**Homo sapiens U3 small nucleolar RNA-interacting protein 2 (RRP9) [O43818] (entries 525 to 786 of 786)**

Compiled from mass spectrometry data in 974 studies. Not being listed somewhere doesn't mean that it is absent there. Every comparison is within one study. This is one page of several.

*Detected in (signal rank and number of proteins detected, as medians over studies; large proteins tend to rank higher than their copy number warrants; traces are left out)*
• rectal cancer; no. 2700 of 4000 (1 study)
• thyroid gland; no. 2700 of 4000 (1 study)
• pancreatic stroma; no. 3200 of 5300 (1 study)
• cardiac fibroblasts; no. 2700 of 3900 (1 study)
• PNT1A cells; no. 3200 of 5300 (1 study)
• DKFZ-BT66 cells; no. 3300 of 5700 (1 study)
• KGN cells; no. 2800 of 4100 (1 study)
• vertebra bone marrow; no. 3300 of 5400 (1 study)
• SK-N-SH cells (Homo sapiens with Severe acute respiratory syndrome coronavirus 2); no. 3000 of 4600 (1 study)
• exocrine pancreas parenchyma; no. 3400 of 5900 (1 study)
• iPSC-derived microglia; no. 3700 of 6700 (2 studies, 2900 to 4400)
• MCF7 and T47D cells; no. 3900 of 7400 (1 study)
• double-positive cells; no. 3400 of 5800 (1 study)
• organotypic epidermis; no. 3700 of 6700 (1 study)
• skin organoid epidermis; no. 3800 of 7100 (1 study)
• colon goblet cells; no. 3700 of 6800 (1 study)
• lung tumor; no. 3800 of 6800 (2 studies, 3300 to 4200)
• T2 cells; no. 3100 of 4700 (1 study)
• liver; no. 3200 of 4800 (4 studies, 2600 to 4700)
• pelvis bone marrow; no. 3400 of 5500 (1 study)
• colorectal cancer organoids; no. 3700 of 6400 (1 study)
• mesangial cells; no. 3800 of 6800 (1 study)
• retinal pigment epithelium; no. 3900 of 7100 (1 study)
• cultured breast cell line; no. 3900 of 6900 (1 study)
• aortic smooth muscle cells; no. 3400 of 5300 (1 study)
• vertebra; no. 3500 of 5700 (1 study)
• Ewing sarcoma cells; no. 4000 of 7300 (1 study)
• neurons; no. 3600 of 5800 (1 study)
• pancreatic islets; no. 3900 of 6900 (1 study)
• hepatocytes; no. 3400 of 5200 (2 studies, 3200 to 3600)
• iPSC-derived neuronal cells; no. 4200 of 7600 (1 study)
• pancreatic tumor; no. 4400 of 8200 (2 studies, 4200 to 4600)
• iPSC-derived retinal pigment epithelium; no. 4200 of 7600 (1 study)
• microglia; no. 4200 of 7200 (1 study)
• pelvis; no. 3700 of 5400 (1 study)
• articular chondrocytes; no. 4300 of 7200 (1 study)
• urothelial cells (Homo sapiens with BK polyomavirus); no. 4500 of 7500 (1 study)
• urothelial cells; no. 4600 of 7500 (1 study)
• cortical organoids; no. 4200 of 6100 (1 study)
• THP-1 macrophages (Homo sapiens with Vaccinia virus); no. 4500 of 7200 (1 study)
• renal proximal tubular epithelial cells (Homo sapiens with BK polyomavirus); no. 4700 of 7500 (1 study)
• jejunal mucosa; no. 4400 of 6400 (1 study)
• iPSC-derived dopaminergic neurons; no. 5100 of 8800 (1 study)
• renal proximal tubular epithelial cells; no. 4800 of 7500 (1 study)
• prefrontal cortex; no. 5300 of 8500 (1 study)

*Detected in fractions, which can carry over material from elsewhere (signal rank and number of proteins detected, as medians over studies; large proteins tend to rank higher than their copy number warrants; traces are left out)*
• H1299 cells, nuclear inclusions; no. 15 of 3300 (1 study)
• U2OS cells, chromatin; no. 190 of 3600 (2 studies, 160 to 220)
• HCT116 cells, nucleoli; no. 97 of 970 (1 study)
• foreskin fibroblasts, nucleus; no. 310 of 4500 (1 study)
• HAP1 cells, nucleus; no. 310 of 2400 (1 study)
• Huh7 cells, nucleus; no. 420 of 4200 (1 study)
• HEK293 cells, Sarkosyl-soluble fraction; no. 400 of 3300 (1 study)
• HEK293 cells, nucleus; no. 240 of 1200 (1 study)
• KBM-7 cells, chromatin; no. 430 of 3200 (1 study)
• MDA-MB-231 cells, nucleus; no. 520 of 4600 (1 study)
• U2OS cells, microtubule-enriched residue; no. 440 of 2800 (1 study)
• U2OS cells, nucleus; no. 490 of 3100 (1 study)
• HCT116 cells, nucleus; no. 540 of 3500 (3 studies, 230 to 680)
• naive pluripotent stem cells, chromatin; no. 710 of 5600 (1 study)
• HL-60 cells, nucleus; no. 410 of 1900 (1 study)
• HEK293 cells, chromatin; no. 660 of 4500 (1 study)
• NCI-H358 tumoroids, extracellular matrix extract; no. 620 of 2500 (1 study)
• IMR-90 cells, insoluble fraction; no. 1200 of 7300 (1 study)
• HCT116 cells, culture medium; no. 680 of 2500 (1 study)
• HEK293F cells, nucleus; no. 1300 of 5100 (1 study)
• HEK293T cells, microsomes; no. 1500 of 6400 (1 study)
• engineered vascular tissue, ECM-enriched extract (guanidine); no. 1600 of 7800 (1 study)
• fibroblasts, nucleus (Homo sapiens with Murine respirovirus); no. 1600 of 6600 (1 study)
• fibroblasts, nucleus; no. 1600 of 6600 (1 study)
• BLaER1 cells, chromatin; no. 1400 of 4800 (1 study)
• iPSC-derived cardiac fibroblast matrix, decellularized extracellular matrix; no. 1500 of 5700 (1 study)
• HBEC34-KT cells, culture medium; no. 1500 of 5000 (1 study)
• Huh7 cells, cytoplasm; no. 1600 of 5700 (1 study)
• glioblastoma cells, mitochondria-associated membranes; no. 2200 of 7500 (1 study)

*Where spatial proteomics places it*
• nucleus; U2OS cells, NCI-H1568 cells, NCI-H1975 cells, NCI-H2009 cells, NCI-H727 cells, Flp-In 293 cells, liver, SGBS adipocytes, SGBS preadipocytes, iNeurons, CFBE41o- cells
• nucleolus; HEK293 cells, U2OS cells, THP-1 cells, HCT116 cells

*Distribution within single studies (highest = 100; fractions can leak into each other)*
• HCC1937 cells 100, BT-549 cells 86, HCC1954 cells 85, HCC1569 cells 82, down to MCF7 cells 57
• liver sinusoidal endothelial cells 100, hepatic stellate cells 72, Kupffer cells 32, hepatocytes 17
• U-937 cells 100, RS4;11 cells 79, SIG-M5 cells 78, NB4 cells 75, down to SET-2 cells 25
• G-361 cells 100, A375 cells 74, SK-MEL-3 cells 69, SH-4 cells 49, down to SK-MEL-1 cells 30
• SU.86.86 cells 100, KYSE-270 cells 84, TT cells 30, COR-L24 cells 19
• 2102Ep cells 100, embryonic stem cells 63
• induced pluripotent stem cells 100, iPSC-derived endothelial cells 26, HUVEC 24
• Jurkat cells 100, HEK293T cells 66, CAL-33 cells 36, SK-N-AS cells 31
• HCT116 cells 100, U2OS cells 72, HEK293T cells 64, RPE1 cells 38
• HLE cells 100, HepG2 cells 74, HuH-6 cells 66, HuH-1 cells 65, down to PLC/PRF/5 cells 28
• NCI-H1975 cells 100, SK-MEL-2 cells 89, LPS141 cells 85, BLM cells 81, down to MCF7 cells 32
• MIA PaCa-2 cells 100, AsPC-1 cells 98, SW1990 cells 96, HPAC cells 56, down to Panc 10.05 cells 14
• LNCaP cells 100, RKO cells 95, HepG2 cells 70, Jurkat cells 40, down to U2OS cells 15
• HLE cells 100, HepG2 cells 74, Huh-6 cells 66, HuH-1 cells 66, down to PLC/PRF/5 cells 28
• IGROV1 cells 100, ES-2 cells 90, JHOC-5 cells 63, NIH:OVCAR-3 cells 61, down to KURAMOCHI cells 39
• fractions of neural stem cells: nucleus 100, cytosol 16, whole 14
• fractions of HEK293T cells: microsomes 100, whole 54, REEP5-positive ER membrane vesicles 44
• fractions of MDA-MB-231 cells: small extracellular vesicles 100, large extracellular vesicles 32, blebbisomes 19, motile vesicles 14

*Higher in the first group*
• human 22Rv1 prostate cancer cells vs human RWPE-1 benign prostate epithelial cells; 22Rv1 prostate cancer cells vs benign RWPE-1 cells, both in MEM: 2.4× (n=3)
• human A1847 ovarian cancer cells; thalidomide-degrader-resistant vs parental: 1.7× (n=4)
• human A549 lung carcinoma cells; PRDX6 knockdown vs control siRNA, both with 4 Gy ionizing radiation: 2.1× (n=3)
• primary B cells isolated from human peripheral blood and cultured; EBV infection (2 days) vs uninfected: 1.6× (n=3)
• primary chronic lymphocytic leukemia B cells from peripheral blood of patients, cultured ex vivo; 48 h after BCR stimulation vs before stimulation: 1.8× (n=6)
• primary chronic lymphocytic leukemia B cells from peripheral blood of patients, cultured ex vivo; 96 h after BCR stimulation vs before stimulation: 1.7× (n=6)
• colon tissue from colorectal cancer patients; colorectal cancer tumor vs adjacent normal tissue: 1.8× (n=45)
• esophageal biopsies from humans; Barrett's esophagus vs normal esophagus: 1.9× (n=5)
• microdissected parenchymal regions of pancreas from pancreatic ductal adenocarcinoma patients; neoplastic parenchyma vs histologically healthy acinar parenchyma: 2× (n=9)
• laser-microdissected epithelial cells from human fallopian tube lesions and high-grade serous carcinoma; invasive carcinoma vs FOXJ1-negative epithelium: 2.4× (n=6)
• human HEK cells with inducible His-tagged SPG7; doxycycline-induced SPG7 E409Q vs uninduced (DMSO): 1.5× (n=5)
• human HEK293T cells; cPDS vs untreated: 1.6× (n=5)
• human HEK293T cells; MG132 vs DMSO in complete medium: 1.9× (n=4)
• human HEK293T cells; MLN4924 vs DMSO in complete medium: 2× (n=4)
• hepatic progenitor cells (day 9 of differentiation) derived from human embryonic stem cells; HNF4A DNA-binding domain deletion vs wild type, at day 9: 1.6× (n=4)
• human HFF-1 foreskin fibroblasts; HCMV infection (72 h) vs mock, in wild-type cells: 1.6× (n=4)
• human HFF-1 foreskin fibroblasts; HCMV infection (72 h) vs mock, in ZAP knockout cells: 1.6× (n=4)
• human HMC3 microglial cells; narciclasine (24 h) vs DMSO: 1.5× (n=3)
• human HT-29 colorectal adenocarcinoma cells; 50 µM mitragynine (24 h) vs DMSO vehicle: 1.7× (n=5)
• human Huh7 hepatoma cells; MERS-CoV infection (24 h) vs mock: 1.6× (n=3)
• human Huh7.5 hepatoma cells transduced with lentivirus; Zika virus infection vs mock, in empty-vector control cells: 1.9× (n=4)
• human induced pluripotent stem cells 201B7 vs human dermal fibroblasts HDF1388 in culture; iPSC 201B7 vs parental dermal fibroblasts: 2× (n=3)
• human Ff-I01 iPSCs differentiated into hepatocyte-like cells in 2D culture; day 4 of differentiation vs day 0 iPSCs: 2.1× (n=2)
• human Ff-I01 iPSCs differentiated into hepatocyte-like cells in 2D culture; day 7 of differentiation vs day 0 iPSCs: 3.2× (n=3)
• human Ff-I01 iPSCs differentiated into hepatocyte-like cells in 2D culture; day 9 of differentiation vs day 0 iPSCs: 1.8× (n=3)
• human LNCaP prostate cancer cells vs human RWPE-1 benign prostate epithelial cells; LNCaP prostate cancer cells vs benign RWPE-1 cells, both in MEM: 4.4× (n=3)
• IL-2 expanded human MAIT cells isolated from blood and cultured; stimulation (anti-CD3/CD28, IL-12, IL-18, 18 h) vs IL-2 only: 1.8× (n=4)
• human MDA-MB-231 triple-negative breast cancer cells; TR-57 (150 nM, 48 h) vs DMSO vehicle: 1.7× (n=11)
• human primary myoblasts from quadriceps muscle; Zika virus Pf13 (48 h) vs mock-infected: quantified only in Pf13 48 h (n=3)
• human PC3 prostate cancer cells vs human RWPE-1 benign prostate epithelial cells; PC3 prostate cancer cells vs benign RWPE-1 cells, both in MEM: 2.3× (n=3)
• laser-microdissected cells from formalin-fixed prostate tissue of a patient with signet ring cell carcinoma; signet ring carcinoma cells vs non-cancerous epithelial cells: 1.9× (n=3)
• human induced pluripotent stem cell-derived retinal pigment epithelium monolayers; 12 h after enzymatic dissociation vs undissociated monolayer: 1.5× (n=3)
• human induced pluripotent stem cell-derived retinal pigment epithelium monolayers; 48 h after enzymatic dissociation vs undissociated monolayer: 1.6× (n=3)
• human SW620 colorectal cancer cells; oxaliplatin vs untreated, both with scramble siRNA: 4× (n=3)
• human SW620 colorectal cancer cells; oxaliplatin vs untreated, both with OGT knockdown: 2.4× (n=3)
• chromatin fraction of human U2OS cells; H2O2 (60 min) vs untreated: 1.6× (n=4)

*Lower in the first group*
• human ASC/TERT1 adipose-derived mesenchymal stem cells carrying an empty vector; osteogenic induction for 14 days vs growth medium (day 0), mock control cells: 2× (n=3)
• chromatin fraction of human BLaER1 cells; 24 h after induction vs uninduced, both DMSO vehicle: 1.8× (n=3)
• human cerebral organoids derived from stem cells; day 43 vs day 0 of differentiation: 1.5× (n=4)
• human cerebral organoids derived from stem cells; day 70 vs day 0 of differentiation: 1.8× (n=4)
• human cerebral organoids derived from stem cells; day 120 vs day 0 of differentiation: 1.8× (n=4)
• human CHLA-10 Ewing sarcoma cells with doxycycline-inducible EWSR1-FLI1 shRNA; doxycycline-induced EWSR1-FLI1 knockdown vs untreated: 1.6× (n=3)
• 10-week cortical organoids differentiated from human induced pluripotent stem cells vs human induced pluripotent stem cells (UCLiOO017-A-1 line); cortical organoids (IDMA medium) vs undifferentiated iPSCs: 3.6× (n=3)
• 10-week cortical organoids differentiated from human induced pluripotent stem cells vs human induced pluripotent stem cells (UCLiOO017-A-1 line); cortical organoids (BrainPhys medium) vs undifferentiated iPSCs: 5.4× (n=3)
• cultured human cells; STM METTL3 inhibitor vs DMSO: 1.5× (n=4)
• human neural stem cells differentiated in culture for 14 days vs human neural stem cells in culture; 14 days of differentiation (PBS) vs undifferentiated: 2× (n=3)
• conditioned medium of human DiFi colorectal cancer cells; 3D bioreactor vs 2D plate culture, exomeres: quantified only in Exomere 2D (n=3)
• embryoid bodies differentiated from human HS980 embryonic stem cells vs human HS980 embryonic stem cells; embryoid body differentiation vs undifferentiated stem cells: 1.3× (n=3)
• human EW-7 Ewing sarcoma cells with doxycycline-inducible EWSR1-FLI1 shRNA; doxycycline-induced EWSR1-FLI1 knockdown vs untreated: 1.5× (n=3)
• human HCC827 lung adenocarcinoma cells; gefitinib-resistant HCC827/GR vs parental HCC827: 2.4× (n=3)
• human HEK293T cells; chronic heat stress 39 °C for 4 days vs 37 °C, Hsp90α knockout: 1.5× (n=3)
• human HEK293T cells; chronic heat stress 39 °C for 4 days vs 37 °C, Hsp90β knockout: 1.6× (n=3)
• human induced pluripotent stem cells undergoing hepatogenic differentiation; day 12 of hepatogenic differentiation vs day 0 undifferentiated: 3.2× (n=4)
• human HL-60 clone 15 cells; sodium butyrate (0.5 mM, 5 days) vs undifferentiated: 1.5× (n=4)
• secreted proteins in serum-free conditioned medium of human HS-5 bone marrow stromal cells; LYN knockout vs wild type: quantified only in LYN WT (n=3)
• human hiPSC-derived Ngn2-induced neurons vs human hiPSCs; Ngn2-induced neurons (18 days) vs hiPSCs: 4.5× (n=2)
• H9 human embryonic stem cells differentiating into induced neurons by NGN2 induction; day 2 vs day 0 of neuronal differentiation: 1.5× (n=2)
• H9 human embryonic stem cells differentiating into induced neurons by NGN2 induction; day 4 vs day 0 of neuronal differentiation: 1.8× (n=2)
• H9 human embryonic stem cells differentiating into induced neurons by NGN2 induction; day 6 vs day 0 of neuronal differentiation: 1.9× (n=2)
• H9 human embryonic stem cells differentiating into induced neurons by NGN2 induction; day 8 vs day 0 of neuronal differentiation: 1.8× (n=2); this study has 2 more such comparisons
• human iPSC-derived cells carrying doxycycline-inducible NGN2, cultured feeder-free; day 7 of neuronal induction vs undifferentiated iPSCs: 2.2× (n=3)
• human iPSC-derived cells carrying doxycycline-inducible NGN2, cultured feeder-free; day 14 of neuronal induction vs undifferentiated iPSCs: 2.7× (n=3)
• human iPSC-derived cardiomyocytes; day 60 vs day 5 of maturation, wild type: 7.6× (n=3)
• human iPSC-derived endothelial cells vs human induced pluripotent stem cells; iPSC-derived endothelial cells (day 21) vs undifferentiated iPSCs: 3.2× (n=3)
• human induced pluripotent stem cells differentiated into keratinocytes in culture; day 17 of differentiation vs day 0: 2.4× (n=5)
• human KOLF2.1J iPSCs differentiated into neurons in culture; day 14 of neuronal differentiation vs undifferentiated iPSCs: 4× (n=5)
• human KOLF2.1J iPSCs differentiated into neurons in culture; day 21 of neuronal differentiation vs undifferentiated iPSCs: 2.5× (n=5)
• human KOLF2.1J iPSCs differentiated into neurons in culture; day 28 of neuronal differentiation vs undifferentiated iPSCs: 1.8× (n=5)
• human Ff-I01 iPSCs differentiated into hepatocyte-like cells in 2D culture; day 21 of differentiation vs day 0 iPSCs: 1.6× (n=3)
• human jejunal enteroids derived from adult stem cells; apical-out suspension culture vs Matrigel culture, both in differentiation medium for 6 days: 2.3× (n=4)
• lysosomes isolated by Lyso-IP from human K562 CRISPRi cells (total lysosomal extract); ATP6V1E1 knockdown vs non-targeting control: 2.5× (n=3)
• immortalized human KM155C25 skeletal muscle satellite cells; differentiation day 4 (96 h) vs proliferating myoblasts (day -1): 1.4× (n=3)
• formalin-fixed paraffin-embedded liver tissue from patients with hepatocellular carcinoma; lymphocyte-rich hepatocellular carcinoma vs adjacent normal tissue: 2.3× (n=13)
• human LUHMES cells differentiated towards neurons in culture; day 15 of differentiation vs day 0, wild type: 5.3× (n=3)
• human MDA-MB-231 breast cancer cells; palbociclib (7 days) vs DMSO, in serum-containing medium: 2.4× (n=2)
• human MDA-MB-231 breast cancer cells; palbociclib (7 days) vs DMSO, serum-free medium for the last 24 h: 1.8× (n=3)
• human MDA-MB-231 breast cancer cells vs human MCF-10A breast epithelial cells; MDA-MB-231 triple-negative breast cancer cells vs non-tumorigenic MCF-10A cells: 1.9× (n=9)
• primary human myotubes differentiated in culture from skeletal muscle myoblasts in serum-free medium; IGF1 supplementation vs none, day 7 of differentiation: 1.7× (n=4)
• primary human myotubes differentiated in culture from skeletal muscle myoblasts in serum-free medium; IGF1 supplementation vs none, day 8 of differentiation: 1.6× (n=4)
• primary human myotubes differentiated in culture from skeletal muscle myoblasts in serum-free medium; day 10 vs day 1 of differentiation, with IGF1: 1.5× (n=4)
• neural progenitor cells differentiated from human induced pluripotent stem cells vs human induced pluripotent stem cells; neural progenitor cells vs pluripotent stem cells: 1.8× (n=6)
• 3D neural stem cell spheroids derived from human SBAD2 iPSCs by neural induction vs human SBAD2 induced pluripotent stem cells; day 21 neural stem cells vs day 0 iPSCs: 3.1× (n=5)
• human ReNcell neural stem cells differentiated into neurons; day 8 vs day 0 of neuronal induction, 2D culture: 2× (n=2)
• human ReNcell neural stem cells differentiated into neurons; day 18 vs day 0 of neuronal induction, 2D culture: 1.8× (n=2)
• human ReNcell neural stem cells differentiated into neurons; day 8 vs day 0 of neuronal induction, 3D culture: 1.8× (n=2)
• human ReNcell neural stem cells differentiated into neurons; day 18 vs day 0 of neuronal induction, 3D culture: 1.9× (n=2)
• human RPE1 cells arrested in G1 with palbociclib; palbociclib alone (enlarged) vs palbociclib plus Torin1 for 6 days: 1.5× (n=3)
• human SH-SY5Y neuroblastoma cells; differentiated vs undifferentiated, wild type: 1.8× (n=3)
• human SH-SY5Y neuroblastoma cells; retinoic acid in 10% FBS for 6 days vs undifferentiated: 1.5× (n=3)
• human SH-SY5Y neuroblastoma cells; retinoic acid then retinoic acid plus TPA in 10% FBS for 6 days vs undifferentiated: 1.6× (n=3)
• human SH-SY5Y neuroblastoma cells; retinoic acid in 3% FBS for 6 days vs undifferentiated: 1.8× (n=3)
• human SH-SY5Y neuroblastoma cells; retinoic acid then retinoic acid plus TPA in 3% FBS for 6 days vs undifferentiated: 1.8× (n=3)
• human THP-1 monocytic cells; 40 nM bis-HTE-dd-cGAMP for 18 h vs untreated: 1.6× (n=4)
• PMA-differentiated human THP-1 macrophages vs human THP-1 cells; PMA-differentiated M0 macrophages vs undifferentiated THP-1 monocytes: 1.5× (n=3)
• human naive pluripotent stem cells differentiated in 2D culture toward trophectoderm; 2% DMSO vs N2B27 medium without DMSO: 1.7×
• human WI-38 fibroblast cells; aging vs control: 1.8×

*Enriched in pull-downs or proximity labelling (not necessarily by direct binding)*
• co-immunoprecipitations from human A549-ACE2 cells; anti-SND1 pull-down vs IgG, uninfected cells: 2.4× (n=2)
• GFP pull-downs from chromatin-enriched fractions of human cells; GFP-ELOF1 pull-down vs GFP alone, untreated: quantified only in ELOF1 (n=4)
• GFP pull-downs from chromatin-enriched fractions of human cells; mutant GFP-ELOF1 pull-down vs GFP alone, untreated: quantified only in ELOF1 mutant (n=4)
• RNA pull-downs from nuclear extract of human cultured cells; modified AMANZI A RNA pull-down vs sense control RNA pull-down: quantified only in AMANZI A modified (n=3)
• RNA pull-downs from nuclear extract of human cultured cells; unmodified AMANZI A RNA pull-down vs sense control RNA pull-down: quantified only in AMANZI A unmodified (n=3)
• RNA pull-downs from nuclear extract of human cultured cells; AMANZI G RNA pull-down vs sense control RNA pull-down: quantified only in AMANZI G (n=3)
• tagged-bait pull-downs from human Flp-In T-REx 293 cells; ADAR1 p110 wild-type bait vs GFP control bait, no interferon: quantified only in p110 WT untreated (n=3)
• tagged-bait pull-downs from human Flp-In T-REx 293 cells; ADAR1 p150 wild-type bait vs GFP control bait, no interferon: quantified only in p150 WT untreated (n=2)
• tagged-bait pull-downs from human Flp-In T-REx 293 cells; ADAR1 p110 wild-type bait vs GFP control bait, interferon treated: quantified only in p110 WT IFN (n=3)
• tagged-bait pull-downs from human Flp-In T-REx 293 cells; ADAR1 p150 wild-type bait vs GFP control bait, interferon treated: quantified only in p150 WT IFN (n=3)
• anti-HA pull-downs from formaldehyde-crosslinked human HAP1 cells; SRBD1-HA pull-down vs parental cells without HA tag: 2.1× (n=4)
• streptavidin pull-downs of biotinylated nuclear proteins from human HCT116 cells; RBM42-APEX2 pull-down vs parental control without APEX2, both etoposide-treated: 2.8× (n=3)
• anti-GFP pull-downs from human HCT116 cells; UTP4-GFP pull-down vs control: 6.5× (n=3)
• anti-GFP pull-downs from human HCT116 cells; GFP-Arx1 pull-down vs untagged control: 6.2× (n=3)
• anti-GFP pull-downs from human HCT116 cells; TSR1-GFP pull-down vs untagged control: 2.5× (n=3)
• streptavidin pull-downs from human HCT116 cells; RPN11-biotin pull-down vs untagged wild-type control, not crosslinked: quantified only in RPN11 bait (n=2)
• anti-Strep pull-downs from human HEK293 Flp-In T-REx cells inducibly expressing SH-tagged bait; SH-SZT2 pull-down (starved) vs SH-GFP pull-down: quantified only in SZT2 starved (n=6)
• human HEK293T cells, nucleus proximity-labeling samples; BmTyr with Cu labeling vs untransfected: quantified only in BmTyr Cu (n=3)
• anti-GFP co-IPs from human HEK293T cells expressing eGFP-tagged proteins; wild-type eGFP-FUS co-IP vs FLAG-eGFP control co-IP: quantified only in WT FUS (n=3)
• anti-GFP co-IPs from human HEK293T cells expressing eGFP-tagged proteins; P525L eGFP-FUS co-IP vs FLAG-eGFP control co-IP: quantified only in P525L FUS (n=3)
• Strep-Tactin pull-downs from human HEK293T cell lysate; H1.2 pull-down vs empty beads: quantified only in H1.2 (n=3)
• Strep-tag pull-downs from human HEK293T cell lysate with recombinant H1.2 bait vs Strep-tag pull-downs from human HEK293T cell lysate with no bait protein; H1.2 pull-down vs beads only: 81× (n=3)
• human 293T cells; organic solvent extraction followed by Ti4+-IMAC capture vs total cell lysate: 24× (n=3)
• human 293T cells; organic solvent extraction of cross-linked nucleic acid-protein complexes vs total cell lysate: 6.1× (n=3)
• anti-FLAG pull-downs from human HEK293T cells; 3xFLAG-PDCD11 pull-down vs empty FLAG vector, with non-targeting siRNA: quantified only in PDCD11 siCTRL (n=3)
• anti-FLAG pull-downs from human HEK293T cells; 3xFLAG-RRP1B pull-down vs empty FLAG vector, with non-targeting siRNA: quantified only in RRP1B siCTRL (n=3)
• anti-FLAG pull-downs from human HEK293T cells; wild-type 3xFLAG-RPAP3 pull-down vs empty FLAG vector: quantified only in RPAP3 WT (n=3)
• anti-GFP chromatin pull-downs from human HEK293T cells with doxycycline-induced GFP-tagged protein; ZBTB7A-GFP pull-down vs GFP alone: quantified only in ZBTB7A-GFP (n=2)
• anti-GFP pull-downs from human HEK293T cells expressing EGFP-RBM10 vs anti-GFP pull-downs from human HEK293T cells expressing EGFP; EGFP-RBM10 pull-down vs EGFP alone, both untreated: quantified only in RBM10 untreated (n=3)
• anti-dsRNA antibody pull-downs from human HEK293T cell lysate; K1 anti-dsRNA antibody pull-down vs control: 8.2× (n=4)
• anti-dsRNA antibody pull-downs from RNase T1-treated human HEK293T cell lysate; K1 anti-dsRNA antibody pull-down vs control, after RNase T1 treatment: 2.2× (n=4)
• immunoprecipitates from human JJN3 myeloma cells; anti-DCAF1 pull-down vs IgG pull-down, VPR08 (150)-treated cells: 2.4× (n=3)
• streptavidin pull-downs from human cells with doxycycline-induced NRAS Q61R expression after 14 days of senescence induction; 673A-Ald probe pull-down vs DMSO no-probe control: quantified only in 673A-Ald probe (n=4)
• nucleic acid affinity pull-downs from lysates of human THP-1 cells; poly(I:C) vs poly(C): quantified only in poly(I:C) (n=4)
• streptavidin pull-downs from human U2OS Flp-In T-REx cells expressing TurboID fusions, induced with tetracycline for 24 h; TurboID-Δ133p53β pull-down vs TurboID alone: quantified only in Δ133p53β (n=3)

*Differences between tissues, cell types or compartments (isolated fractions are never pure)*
• Homo sapiens; embryonal carcinoma cells vs foreskin fibroblasts: quantified only in EC cells (n=3)
• Homo sapiens; primary adipocytes vs stromal vascular fraction: 1.9× lower (n=7)
• archival FFPE triple-negative breast cancer tissue, laser-microdissected cellular neighborhoods; immune-enriched vs tumor-enriched cellular neighborhood: 2× lower (n=4)
• Homo sapiens CD4+ T cells; nucleus vs cytosol, resting cells: 3.5× higher (n=3)
• cortical brain tissue of healthy adult humans; isolated cerebral vessels vs bulk cortical tissue: 5.6× higher (n=4)
• Homo sapiens; embryonic stem cells vs foreskin fibroblasts: quantified only in hESCs (n=3)
• laser-microdissected epithelial cells from human fallopian tube lesions and high-grade serous carcinoma; FOXJ1-positive vs FOXJ1-negative epithelium: 1.6× lower (n=25)
• Homo sapiens; fibroblasts vs iPSCs: 1.6× lower (n=3)
• Homo sapiens; foreskin fibroblasts vs HS980 embryonic stem cells: 1.6× lower (n=3)
• Homo sapiens foreskin fibroblasts; nuclear vs cytoplasmic fraction, mock-infected: 19× higher (n=3)
• Homo sapiens; HCT116 vs HCT15 cells, both with BSA vehicle: 1.8× higher (n=6)
• Homo sapiens HEK293F cells; nuclear fraction vs cytoplasmic fraction: 11× higher (n=4)
• human HEK293T cells expressing cleavable epitope-tagged REEP5; microsomes vs cell lysate: 1.8× higher (n=3)
• Homo sapiens; hepatic stellate cells vs hepatocytes: 4.5× higher (n=3)
• Homo sapiens; HepG2 cells vs PH5CH hepatocytes: 2.1× higher (n=3)
• Homo sapiens; HLE cells vs PH5CH hepatocytes: 2.4× higher (n=3)
• Homo sapiens; HT-29 cells vs iPSCs: 1.3× higher (n=3)
• Homo sapiens; HUVECs vs iPSCs: 3.7× lower (n=3)
• Homo sapiens iPSC-derived cortical neurons; neurites vs somata, wild-type ZNF804A: 2.7× lower (n=5)
• Homo sapiens; KURAMOCHI vs NIHOVCAR3 cells: 1.6× lower (n=6)
• Homo sapiens; liver sinusoidal endothelial cells vs hepatocytes: 4.9× higher (n=3)
• extracellular vesicles from human MDA-MB-231 breast cancer cells; MoVes vs small EVs: 7.1× lower (n=3)
• human neural stem cells; nucleus vs whole cell input: 5.9× higher (n=4)
• human neural stem cells; nucleus vs cytosol: 6.1× higher (n=4)
• Homo sapiens; RKO cells vs iPSCs: 1.4× higher (n=3)
• Homo sapiens; SCC-25 cells vs HSC-6 cells: 2.4× lower (n=3)
• Homo sapiens; whole adipose tissue vs stromal vascular fraction: 1.9× lower (n=7)

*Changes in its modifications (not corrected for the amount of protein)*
• K12 acetylation (O43818): human JJN3 multiple myeloma cells; KANSL2 knockout vs wild type: 1.5× higher (n=4)
• K25 acetylation (O43818): human HAP1 cells; MS-275 (3 µM, 24 h) vs untreated: 2.5× higher (n=3)
• K25 acetylation (O43818): human HAP1 cells; HDAC3 knockout with catalytically inactive HDAC3 vs wild type: 1.4× higher (n=3)
• K78 acetylation (O43818): human HAP1 cells; HDAC3 knockout with catalytically inactive HDAC3 vs wild type: 1.6× higher (n=3)
• S32 phosphorylation (O43818): human PANC-1 pancreatic carcinoma cells; vvDD-IL2 vaccinia virus infection vs mock: 1.7× higher (n=4)
• S50 phosphorylation (O43818): human ACHN kidney cancer cells with RICTOR shRNA vs human ACHN kidney cancer cells with scrambled shRNA; RICTOR shRNA vs scrambled shRNA, both after ionizing irradiation: 3.2× higher (n=4)
• S50 phosphorylation (O43818): human OVCAR5 ovarian cancer cells; cisplatin for 24 h vs untreated, V5 control cells: 2.4× higher (n=4)
• S51 phosphorylation (O43818): human ACHN kidney cancer cells with RICTOR shRNA vs human ACHN kidney cancer cells with scrambled shRNA; RICTOR shRNA vs scrambled shRNA, both after ionizing irradiation: 3.3× higher (n=4)
• S53 phosphorylation (O43818): human ACHN kidney cancer cells with RICTOR shRNA vs human ACHN kidney cancer cells with scrambled shRNA; RICTOR shRNA vs scrambled shRNA, both after ionizing irradiation: 3.6× higher (n=4)
• T74 phosphorylation (O43818): human RPE-1 retinal pigment epithelial cells; kinase-dead DYRK1A(K188R)-SFB vs wild-type DYRK1A-SFB overexpression: 1.5× lower (n=4)